## UTP14C U3 small nucleolar RNA-associated protein 14 homolog C, Homo sapiens

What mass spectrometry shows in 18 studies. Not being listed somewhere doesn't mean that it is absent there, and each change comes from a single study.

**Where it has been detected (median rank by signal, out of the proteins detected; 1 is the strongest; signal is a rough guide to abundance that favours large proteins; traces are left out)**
  SEM cells — no. 1800 of 8100 (1 study)
  Flp-In T-REx 293 cells — no. 2100 of 8300 (1 study)
  OCI cells — no. 1400 of 2900 (1 study)
  ACH-3P cells — no. 1600 of 2600 (1 study)
  KCNR cells — no. 2900 of 8700 (1 study)
  aortic smooth muscle cells — no. 2700 of 5300 (1 study)
  MAST109 cells — no. 3500 of 8700 (1 study)
  Mast97 cells — no. 3600 of 8700 (1 study)
  SH-SY5Y cells — no. 3800 of 9200 (2 studies, 3000 to 4700)
  lymphoma cell lines — no. 3900 of 9100 (1 study)
  mobilized peripheral blood CD34+ cells — no. 4000 of 8300 (1 study)
  leukemic stem/progenitor cells — no. 4300 of 7800 (1 study)
  HEK293T cells — no. 5400 of 9000 (2 studies, 4900 to 5900)

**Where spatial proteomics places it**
  nucleus — NCI-H1568 cells, NCI-H727 cells, Flp-In 293 cells

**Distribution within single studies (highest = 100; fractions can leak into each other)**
  HPB-ALL cells 100, Jurkat cells 78, CCRF-HSB-2 cells 76, A3 cells 68, down to TANOUE cells 27

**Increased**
  doxycycline-induced SPG7 E409Q vs uninduced (DMSO) [human HEK cells with inducible His-tagged SPG7]: 1.5-fold (n=5)
  MG132 vs DMSO in complete medium [human HEK293T cells]: 1.5-fold (n=4)

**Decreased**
  day 2 vs day 0 of neuronal differentiation [H9 human embryonic stem cells differentiating into induced neurons by NGN2 induction]: 1.3-fold (n=2)
  day 4 vs day 0 of neuronal differentiation [H9 human embryonic stem cells differentiating into induced neurons by NGN2 induction]: 1.3-fold (n=2)
  day 8 vs day 0 of neuronal differentiation [H9 human embryonic stem cells differentiating into induced neurons by NGN2 induction]: 2-fold (n=2)
  day 10 vs day 0 of neuronal differentiation [H9 human embryonic stem cells differentiating into induced neurons by NGN2 induction]: 1.6-fold (n=2)
  day 12 vs day 0 of neuronal differentiation [H9 human embryonic stem cells differentiating into induced neurons by NGN2 induction]: 1.6-fold (n=2)
  RMC-7977 (168 h) vs DMSO [human PANC-1 pancreatic cancer cells]: 1.7-fold (n=3)
  5 uM brequinar (24 h) vs DMSO [human PaTu-8988T pancreatic cancer cells]: 1.7-fold (n=3)

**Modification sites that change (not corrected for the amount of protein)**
  S641 phosphorylation (Q5TAP6): 10% serum (10 min) vs untreated [human MIA PaCa-2 cells]: 5-fold lower (n=4)
  S669 phosphorylation (Q5TAP6): 10% serum (10 min) vs untreated [human BT-474 cells]: 3-fold lower (n=4)